**nuoI NADH-quinone oxidoreductase subunit I, Pseudomonas aeruginosa**

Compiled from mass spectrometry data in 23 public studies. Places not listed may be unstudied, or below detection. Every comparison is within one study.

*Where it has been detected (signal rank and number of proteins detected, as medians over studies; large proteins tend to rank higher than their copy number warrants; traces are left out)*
* cultured cells (Pseudomonas aeruginosa with Pseudomonas phage WCHPA-P1) [no. 390 of 3400 (1 study)]
* cultured cells (Pseudomonas aeruginosa with Pseudomonas phage phiKZ) [no. 630 of 3000 (2 studies, 540 to 720)]
* cultured cells [no. 640 of 2700 (19 studies, middle half 550 to 800)]
* intracellular in epithelial cells (Pseudomonas aeruginosa with Homo sapiens) [no. 830 of 4200 (1 study)]
* pellicle biofilm [no. 1100 of 1800 (1 study)]

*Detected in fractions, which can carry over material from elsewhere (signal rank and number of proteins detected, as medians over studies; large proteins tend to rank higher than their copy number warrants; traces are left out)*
* cultured cells, membranes [no. 160 of 3600 (1 study)]
* cultured cells, extracellular vesicles [no. 490 of 1800 (1 study)]

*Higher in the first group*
* Pseudomonas aeruginosa clinical isolate LESB58 grown in cation-adjusted Mueller-Hinton broth | carbenicillin (4 h) vs untreated 4 h control | 2.3x (n=4)

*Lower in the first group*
* Pseudomonas aeruginosa UCBPP-PA14 cells in MOPS minimal medium | nutrient-replete growth vs 48 h nitrogen starvation | 1.8x (n=4)